# Histone-binding protein RBBP4 N-terminal domain-containing protein (OsJ_03210) in Oryza sativa [B9EZ35]

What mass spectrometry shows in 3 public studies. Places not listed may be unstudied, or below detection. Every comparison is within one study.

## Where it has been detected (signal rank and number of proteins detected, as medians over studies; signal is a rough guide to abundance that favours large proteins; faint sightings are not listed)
• cultured cells: rank 400 of 1900 (1 study)
• seed: rank 2900 of 6000 (1 study)
• leaf: rank 4300 of 7700 (2 studies, 3800 to 4900)